# ZFAND1 N-terminal proteoform versus full-length ZFAND1: Virotrap interactomes in human HEK293T cells

ZFAND1 is an AN1-type zinc-finger protein that recruits VCP (p97) and the 26S proteasome to stress granules. The canonical protein and a shorter N-terminal proteoform were each fused to the HIV-1 GAG protein and expressed in HEK293T cells. Their partners are packed into virus-like particles that bud into the medium, and these were captured through a FLAG-tagged VSV-G envelope protein to compare the two baits.

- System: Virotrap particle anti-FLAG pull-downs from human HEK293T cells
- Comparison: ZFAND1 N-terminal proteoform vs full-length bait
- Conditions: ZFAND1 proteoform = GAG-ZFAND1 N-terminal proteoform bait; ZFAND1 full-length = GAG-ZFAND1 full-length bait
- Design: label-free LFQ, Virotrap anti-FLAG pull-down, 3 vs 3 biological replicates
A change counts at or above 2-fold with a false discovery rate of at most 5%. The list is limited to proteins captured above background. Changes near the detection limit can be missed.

Of 457 proteins tested, 7 were higher and none lower in “ZFAND1 proteoform” than in “ZFAND1 full-length”.

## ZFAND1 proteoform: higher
UBX domain-containing protein 1 (UBXN1): 4.9x, 3/3 agree; Polyadenylate-binding protein 1 (PABPC1): 4.4x, 3/3 agree; UV excision repair protein RAD23 homolog A (RAD23A): 4.3x, 2/2 agree; Transitional endoplasmic reticulum ATPase (VCP): 3.5x, 3/3 agree; Myosin-10 (MYH10): 2.9x, 3/3 agree; UV excision repair protein RAD23 homolog B (RAD23B): 2.8x, 3/3 agree; Regulator of nonsense transcripts 1 (UPF1): 2.6x, 3/3 agree.

The proteoform gains VCP together with the VCP cofactor UBXN1 and the ubiquitin shuttles RAD23A and RAD23B. It also gains the mRNA-associated proteins PABPC1 and UPF1, and the non-muscle myosin MYH10.